# Proteins in the insoluble final pellet of fractionated Drosophila L2-4 cells (1 to 236 of 3305)

Drosophila L2-4 cells, an S2-derived line, were grown with or without a DNA-mimicking foldamer for 48 hours. They were then taken through a sequential subcellular fractionation kit. The final pellet is the material that stays insoluble after the cytoplasmic, membrane, soluble nuclear and chromatin-bound extracts have been removed; treated and untreated cells are combined here.

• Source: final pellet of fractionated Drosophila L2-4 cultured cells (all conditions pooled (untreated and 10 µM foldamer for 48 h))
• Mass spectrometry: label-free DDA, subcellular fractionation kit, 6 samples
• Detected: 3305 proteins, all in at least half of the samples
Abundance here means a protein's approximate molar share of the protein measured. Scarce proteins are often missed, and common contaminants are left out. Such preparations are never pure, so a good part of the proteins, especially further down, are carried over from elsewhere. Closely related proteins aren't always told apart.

| gene name | description | share (ppm) | detected in |
| --- | --- | --- | --- |
| His4 | Histone H4 | 92000 | 6/6 |
| His2B | Histone H2B | 81000 | 6/6 |
| His3 | Histone H3 | 38000 | 6/6 |
| His2Av | Histone H2A.v | 21000 | 6/6 |
| Fkbp39 | 39 kDa FK506-binding nuclear protein | 16000 | 6/6 |
| Act5C | Actin-5C | 12000 | 6/6 |
| Nacalpha | Nascent polypeptide-associated complex subunit alpha | 10000 | 6/6 |
| sesB | ADP,ATP carrier protein | 10000 | 6/6 |
| B52 | Serine-arginine protein 55 | 9900 | 6/6 |
| porin | Voltage-dependent anion-selective channel | 9700 | 6/6 |
| His2A | Histone H2A | 8500 | 6/6 |
| eEF1alpha1 | Elongation factor 1-alpha 1 | 8200 | 6/6 |
| RpL14 | Large ribosomal subunit protein eL14 | 8100 | 6/6 |
| RpL36 | Large ribosomal subunit protein eL36 | 7500 | 6/6 |
| RpLP1 | Large ribosomal subunit protein P1 | 7500 | 6/6 |
| mod | DNA-binding protein modulo | 7400 | 6/6 |
| CG6994 | ATP-dependent RNA helicase | 7400 | 6/6 |
| RpS26 | Small ribosomal subunit protein eS26 | 7100 | 6/6 |
| RpS24 | 40S ribosomal protein S24 | 6800 | 6/6 |
| RpS8 | Small ribosomal subunit protein eS8 | 6600 | 6/6 |
| RpLP0 | Large ribosomal subunit protein uL10 | 6500 | 6/6 |
| Dmel\CG13117 | GEO07195p1 | 6200 | 6/6 |
| RpL24 | Large ribosomal subunit protein eL24 | 6100 | 6/6 |
| ATPsynbeta | ATP synthase subunit beta, mitochondrial | 6100 | 6/6 |
| Nlp | Nucleoplasmin-like protein | 6000 | 6/6 |
| RpS9 | Small ribosomal subunit protein uS4 | 5800 | 6/6 |
| RpL21 | 60S ribosomal protein L21 | 5700 | 6/6 |
| RpL35 | 60S ribosomal protein L35 | 5500 | 6/6 |
| Bacc | Bacchus | 5300 | 6/6 |
| RpL18A | Large ribosomal subunit protein eL20 | 5200 | 6/6 |
| RpS27A/RpL40/Ubi-p63E | Ubiquitin-ribosomal protein eS31 fusion protein | 5100 | 6/6 |
| RpL23 | Large ribosomal subunit protein uL14 | 5000 | 6/6 |
| blw | ATP synthase subunit alpha, mitochondrial | 5000 | 6/6 |
| RpL28 | Large ribosomal subunit protein eL28 | 5000 | 6/6 |
| RpL13 | Large ribosomal subunit protein eL13 | 4900 | 6/6 |
| RpS7 | Small ribosomal subunit protein eS7 | 4900 | 6/6 |
| Nopp140 | Nopp140, isoform E | 4800 | 6/6 |
| Prosalpha7 | Proteasome subunit alpha type-3 | 4600 | 6/6 |
| RpL38 | Large ribosomal subunit protein eL38 | 4500 | 6/6 |
| RpLP2 | Large ribosomal subunit protein P2 | 4400 | 6/6 |
| RpS23 | Small ribosomal subunit protein uS12 | 4400 | 6/6 |
| anon-WO0118547.398 | LD45254p | 4400 | 6/6 |
| RpL27A | Large ribosomal subunit protein uL15 | 4300 | 6/6 |
| RpS14b/RpS14a | Small ribosomal subunit protein uS11B | 4300 | 6/6 |
| bic | Transcription factor BTF3 | 4200 | 6/6 |
| RpL18 | Large ribosomal subunit protein eL18 | 4200 | 6/6 |
| RpS18 | Small ribosomal subunit protein uS13 | 4200 | 6/6 |
| RpL31 | Large ribosomal subunit protein eL31 | 4200 | 6/6 |
| RpL34a | 60S ribosomal protein L34 | 4100 | 6/6 |
| RpS3A | Small ribosomal subunit protein eS1 | 4000 | 6/6 |
| RpL11 | Large ribosomal subunit protein uL5 | 3900 | 6/6 |
| HmgD | High mobility group protein D | 3900 | 6/6 |
| Lam | Lamin Dm0 | 3900 | 6/6 |
| RpL15 | Large ribosomal subunit protein eL15 | 3800 | 6/6 |
| RpL7 | Large ribosomal subunit protein uL30 | 3700 | 6/6 |
| RpS16 | Small ribosomal subunit protein uS9 | 3700 | 6/6 |
| RpL26 | GEO07453p1 | 3700 | 6/6 |
| RpL32 | Large ribosomal subunit protein eL32 | 3600 | 6/6 |
| RpS6 | Small ribosomal subunit protein eS6 | 3600 | 6/6 |
| RpL35A | 60S ribosomal protein L35a | 3500 | 6/6 |
| SF2 | Splicing factor, arginine/serine-rich 1 | 3500 | 6/6 |
| baf | Barrier-to-autointegration factor | 3500 | 6/6 |
| Phb1 | Prohibitin 1 | 3500 | 6/6 |
| RpL6 | 60S ribosomal protein L6 | 3500 | 6/6 |
| RpS13 | Small ribosomal subunit protein uS15 | 3400 | 6/6 |
| Hsp83 | Heat shock protein 83 | 3400 | 6/6 |
| RpS15Aa | Small ribosomal subunit protein uS8A | 3400 | 6/6 |
| RpL27 | 60S ribosomal protein L27 | 3400 | 6/6 |
| Hsc70-4 | Heat shock 70 kDa protein cognate 4 | 3400 | 6/6 |
| His1 | Histone H1 | 3300 | 6/6 |
| RpL4 | Large ribosomal subunit protein uL4 | 3300 | 6/6 |
| eEF1gamma | Elongation factor 1-gamma | 3300 | 6/6 |
| RpS25 | Small ribosomal subunit protein eS25 | 3200 | 6/6 |
| RpL9 | Large ribosomal subunit protein uL6 | 3100 | 6/6 |
| RpL30 | 60S ribosomal protein L30 | 3100 | 6/6 |
| eEF1delta | Probable elongation factor 1-delta | 3000 | 6/6 |
| RpL7A | Large ribosomal subunit protein eL8 | 3000 | 6/6 |
| RpS4 | Small ribosomal subunit protein eS4 | 2900 | 6/6 |
| RpS17 | Small ribosomal subunit protein eS17 | 2800 | 6/6 |
| RpL23A | FI01658p | 2800 | 6/6 |
| Ssb-c31a | RNA polymerase II transcriptional coactivator | 2800 | 5/6 |
| RpS27 | 40S ribosomal protein S27 | 2700 | 6/6 |
| RpS11 | Small ribosomal subunit protein uS17 | 2700 | 6/6 |
| Rbp1 | RNA-binding protein 1 | 2600 | 6/6 |
| Tapdelta | Signal sequence receptor subunit delta | 2600 | 6/6 |
| RpL5 | Large ribosomal subunit protein uL18 | 2600 | 6/6 |
| RpL17 | Large ribosomal subunit protein uL22 | 2400 | 6/6 |
| RpS3 | Small ribosomal subunit protein uS3 | 2300 | 6/6 |
| Nap1 | LD21576p | 2300 | 6/6 |
| smt3 | Small ubiquitin-related modifier | 2300 | 6/6 |
| Nph | GEO09167p1 | 2300 | 6/6 |
| ATPsyngamma | ATP synthase subunit gamma, mitochondrial | 2200 | 6/6 |
| betaTub56D | Tubulin beta-1 chain | 2100 | 6/6 |
| RpS19a | Small ribosomal subunit protein eS19A | 2100 | 6/6 |
| alphaTub84B/alphaTub84D/alphaTub85E | Tubulin alpha-1 chain | 2100 | 6/6 |
| SC35 | LD32469p | 2100 | 6/6 |
| Anp32a | Acidic leucine-rich nuclear phosphoprotein 32 family member A | 1900 | 6/6 |
| eEF1beta | Probable elongation factor 1-beta | 1900 | 6/6 |
| RpS2 | Small ribosomal subunit protein uS5 | 1900 | 6/6 |
| eIF3c | Eukaryotic translation initiation factor 3 subunit C | 1900 | 6/6 |
| Dmel\CG11444 | GM14292p | 1800 | 6/6 |
| RpL22 | Large ribosomal subunit protein eL22 | 1800 | 6/6 |
| Phb2 | Prohibitin | 1800 | 6/6 |
| Non2 | LD45195p | 1800 | 6/6 |
| AnxB9 | Annexin B9 | 1800 | 6/6 |
| RpL3 | Large ribosomal subunit protein uL3 | 1800 | 6/6 |
| Hsc70-3 | Endoplasmic reticulum chaperone BiP | 1800 | 6/6 |
| BEST:CK01296 | Signal sequence receptor subunit gamma | 1800 | 6/6 |
| RpL10Ab | Large ribosomal subunit protein uL1 | 1800 | 6/6 |
| RpL8 | Large ribosomal subunit protein uL2 | 1800 | 6/6 |
| Su(var)205 | Heterochromatin protein 1 | 1700 | 6/6 |
| RpS28b | Small ribosomal subunit protein eS28 | 1700 | 6/6 |
| RpL13A | Large ribosomal subunit protein uL13 | 1700 | 6/6 |
| ATPsyndelta | ATP synthase, delta subunit, isoform A | 1600 | 6/6 |
| galla-2 | MIP18 family protein galla-2 | 1600 | 4/6 |
| RpL19 | Large ribosomal subunit protein eL19 | 1600 | 6/6 |
| kra | Protein krasavietz | 1400 | 6/6 |
| RpL37-1 | Large ribosomal subunit protein eL37A | 1400 | 5/6 |
| Dmel\CG18178 | GH03795p | 1400 | 6/6 |
| RpS10b | Small ribosomal subunit protein eS10B | 1400 | 6/6 |
| Hsp60A | Heat shock protein 60A | 1400 | 6/6 |
| l(1)G0320 | Signal sequence receptor subunit alpha | 1400 | 6/6 |
| Top2 | DNA topoisomerase 2 | 1400 | 6/6 |
| RpL36A | IP17351p | 1300 | 6/6 |
| Cisd | CDGSH iron-sulfur domain protein | 1300 | 6/6 |
| tsr | Cofilin/actin-depolymerizing factor homolog | 1300 | 6/6 |
| RpL12 | 60S ribosomal protein L12 | 1300 | 6/6 |
| sqd | RNA-binding protein squid | 1300 | 6/6 |
| Ran | GTP-binding nuclear protein Ran | 1300 | 6/6 |
| Fib | rRNA 2'-O-methyltransferase fibrillarin | 1300 | 6/6 |
| ATPsynF | Putative ATP synthase subunit f, mitochondrial | 1200 | 6/6 |
| Chd64 | Transgelin | 1200 | 6/6 |
| Ote | Otefin | 1200 | 6/6 |
| fabp | Fatty acid binding protein, isoform B | 1200 | 6/6 |
| UQCR-C2 | AT02348p | 1200 | 6/6 |
| Dmel\CG8545 | LD11307p | 1200 | 6/6 |
| eIF-1A | Eukaryotic translation initiation factor 4C | 1200 | 6/6 |
| 14-3-3epsilon | 14-3-3 protein epsilon | 1100 | 6/6 |
| Arf1 | ADP-ribosylation factor 1 | 1100 | 6/6 |
| Nop10 | H/ACA ribonucleoprotein complex subunit 3 | 1100 | 6/6 |
| Ssrp | FACT complex subunit Ssrp1 | 1100 | 6/6 |
| Rab11 | Rab11 | 1100 | 6/6 |
| x16 | Serine/arginine-rich splicing factor x16 | 1100 | 6/6 |
| RpL10 | Large ribosomal subunit protein uL16 | 1100 | 6/6 |
| zip | Zipper, isoform C | 1100 | 6/6 |
| ox | Cytochrome b-c1 complex subunit 9 | 1100 | 6/6 |
| sqh | Myosin regulatory light chain sqh | 1100 | 6/6 |
| Rm62 | ATP-dependent RNA helicase p62 | 1100 | 6/6 |
| blanks | Blanks | 1100 | 6/6 |
| NHP2 | H/ACA ribonucleoprotein complex subunit 2 | 1100 | 6/6 |
| CG5364 | Dolichyl-diphosphooligosaccharide--protein glycosyltransferase subunit 1 | 1100 | 6/6 |
| Rab10 | LD39986p | 1000 | 6/6 |
| cPges | Cytosolic Prostaglandin E synthase | 1000 | 6/6 |
| Dek | Dek, isoform A | 1000 | 6/6 |
| sle | Protein slender lobes | 1000 | 6/6 |
| Ost48 | Dolichyl-diphosphooligosaccharide--protein glycosyltransferase 48 kDa subunit | 1000 | 6/6 |
| eEF2 | Eukaryotic translation elongation factor 2 | 990 | 6/6 |
| RpS29 | Small ribosomal subunit protein uS14 | 990 | 6/6 |
| Dmel\CG13887 | Endoplasmic reticulum transmembrane protein | 980 | 6/6 |
| pAbp | Polyadenylate-binding protein | 980 | 6/6 |
| lost | LD30155p | 980 | 6/6 |
| ERp60 | Protein disulfide-isomerase | 980 | 6/6 |
| Dad1 | Dolichyl-diphosphooligosaccharide--protein glycosyltransferase subunit DAD1 | 970 | 6/6 |
| pit | Probable ATP-dependent RNA helicase pitchoune | 960 | 6/6 |
| SsRbeta | Translocon-associated protein subunit beta | 950 | 6/6 |
| CG13096 | Ribosomal L1 domain-containing protein CG13096 | 950 | 6/6 |
| rump | FI21236p1 | 930 | 6/6 |
| Nop60B | H/ACA ribonucleoprotein complex subunit 4 | 920 | 6/6 |
| La | La protein homolog | 910 | 6/6 |
| Gar1 | H/ACA ribonucleoprotein complex subunit 1 | 900 | 6/6 |
| Gp210 | Nuclear pore membrane glycoprotein 210 | 900 | 6/6 |
| ATPsynB | ATP synthase subunit b, mitochondrial | 890 | 6/6 |
| nop5 | Nucleolar protein 58 | 880 | 6/6 |
| mt:CoII | Cytochrome c oxidase subunit 2 | 870 | 6/6 |
| HIP-R/HIP | Hsc70-interacting protein 2 | 850 | 6/6 |
| Cnx99A | Calnexin 99A, isoform A | 840 | 6/6 |
| eIF2alpha | Eukaryotic translation initiation factor 2 subunit 1 | 830 | 6/6 |
| HmgZ | High mobility group protein Z | 830 | 6/6 |
| Vap-33A | VAMP-associated protein 33kDa, isoform A | 800 | 6/6 |
| bel | ATP-dependent RNA helicase bel | 800 | 6/6 |
| Dmel\CG2852 | Peptidyl-prolyl cis-trans isomerase | 800 | 6/6 |
| RpL29 | Large ribosomal subunit protein eL29 | 800 | 6/6 |
| Hsc70-5 | Heat shock 70 kDa protein cognate 5 | 790 | 6/6 |
| bor | ATPase family AAA domain-containing protein 3A homolog | 790 | 6/6 |
| Tctp | Translationally-controlled tumor protein homolog | 790 | 6/6 |
| ImpL2 | Neural/ectodermal development factor IMP-L2 | 780 | 6/6 |
| twr | Signal peptidase complex catalytic subunit SEC11 | 780 | 6/6 |
| Manf | Mesencephalic astrocyte-derived neurotrophic factor homolog | 780 | 6/6 |
| ctp/Cdlc2 | Dynein light chain 1, cytoplasmic | 780 | 6/6 |
| eIF3h | Eukaryotic translation initiation factor 3 subunit H | 770 | 6/6 |
| Mpcp | Phosphate carrier protein, mitochondrial | 760 | 6/6 |
| Dmel\CG6937 | RRM domain-containing protein | 760 | 6/6 |
| Dmel\CG5554 | Thioredoxin-related transmembrane protein 1 | 750 | 6/6 |
| bai | Transmembrane emp24 domain-containing protein bai | 740 | 6/6 |
| Droj2 | DnaJ-like-2, isoform A | 720 | 6/6 |
| UQCR-C1 | Mitochondrial-processing peptidase subunit beta | 720 | 6/6 |
| vig2 | SD06613p | 720 | 6/6 |
| kst | Karst, isoform E | 710 | 6/6 |
| Ars2 | Serrate RNA effector molecule homolog | 700 | 6/6 |
| Mlc-c | Myosin-2 essential light chain | 690 | 6/6 |
| Swip-1 | EF-hand domain-containing protein D2 homolog | 690 | 6/6 |
| eIF5 | Eukaryotic translation initiation factor 5 | 680 | 6/6 |
| D1 | Chromosomal protein D1 | 680 | 6/6 |
| SERCA | Calcium-transporting ATPase sarcoplasmic/endoplasmic reticulum type | 670 | 6/6 |
| Nop56 | Nucleolar protein 56 | 670 | 6/6 |
| Rab2 | Ras-related protein Rab-2 | 660 | 6/6 |
| Ref1 | LD24793p | 660 | 6/6 |
| Hrb87F | Heterogeneous nuclear ribonucleoprotein 87F | 660 | 6/6 |
| Slbp | Histone RNA hairpin-binding protein | 650 | 6/6 |
| Sec61beta | Protein transport protein Sec61 subunit beta | 650 | 6/6 |
| COX4 | Cytochrome c oxidase subunit 4 | 650 | 6/6 |
| scu | 3-hydroxyacyl-CoA dehydrogenase type-2 | 640 | 6/6 |
| PHGPx | Glutathione peroxidase | 640 | 6/6 |
| OstDelta | Dolichyl-diphosphooligosaccharide--protein glycosyltransferase subunit 2 | 620 | 6/6 |
| RpS15 | 40S ribosomal protein S15 | 620 | 6/6 |
| sta | Small ribosomal subunit protein uS2 | 610 | 6/6 |
| Fmr1 | Fmr1, isoform G | 610 | 6/6 |
| Gp150 | Gp150, isoform E | 600 | 6/6 |
| CkIIalpha | Casein kinase II subunit alpha | 600 | 6/6 |
| Spase25 | Signal peptidase complex subunit 2 | 590 | 6/6 |
| eca | Transmembrane emp24 domain-containing protein eca | 580 | 6/6 |
| Jwa | PRA1 family protein | 580 | 6/6 |
| Pdi | Protein disulfide-isomerase | 580 | 6/6 |
| Sec13 | Protein SEC13 homolog | 580 | 6/6 |
| eIF2gamma | Eukaryotic translation initiation factor 2 subunit 3 | 580 | 6/6 |
| Dmel\CG10527 | Farnesoic acid O-methyl transferase domain-containing protein | 570 | 6/6 |
| ATPsynO | ATP synthase subunit O, mitochondrial | 570 | 6/6 |
| Cyt-c1 | Cytochrome c1, isoform A | 560 | 6/6 |
| Dmel\CG12608 | LD30439p | 560 | 6/6 |
| Rab6 | Ras-related protein Rab6 | 560 | 6/6 |
| Hsp68 | Heat shock protein 68 | 550 | 6/6 |
| Dmel\CG13220 | GEO09659p1 | 550 | 6/6 |
| BEST:LD29996 | GH21273p | 550 | 6/6 |
| Dmel\CG8507 | LD29322p | 540 | 6/6 |
| Echs1 | Enoyl-CoA hydratase, short chain 1, isoform A | 540 | 6/6 |
| eIF3f1 | Eukaryotic translation initiation factor 3 subunit F-1 | 530 | 6/6 |

Core histones head the list, followed by nuclear proteins such as the FK506-binding nuclear protein Fkbp39, the SR protein B52, modulo and Nopp140. This reflects chromatin and nucleolar material that resisted earlier extraction. Mitochondrial membrane proteins, including the ADP/ATP carrier, porin and ATP synthase subunits, also remain in this residue.